Title: At4g38150 (Pentatricopeptide repeat-containing protein At4g38150) in Arabidopsis thaliana

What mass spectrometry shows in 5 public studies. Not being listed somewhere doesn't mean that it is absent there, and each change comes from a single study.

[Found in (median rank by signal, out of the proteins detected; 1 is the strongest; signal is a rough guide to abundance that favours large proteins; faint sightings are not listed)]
* whole plant	rank 4000 of 8500 (2 studies, 3600 to 4400)

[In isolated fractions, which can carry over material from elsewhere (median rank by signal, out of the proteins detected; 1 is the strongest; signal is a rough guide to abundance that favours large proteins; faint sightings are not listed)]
* cell suspension culture, soluble fraction	rank 1300 of 6000 (1 study)

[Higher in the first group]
* seedlings of Arabidopsis thaliana Col-0; 150 mM NaCl for 2 days vs untreated, in Col-0: 2.6-fold (n=3)
* 8-day-old dark-grown seedlings of Arabidopsis thaliana; lon1-1 mutant vs wild type Col-0: 4.1-fold (n=3)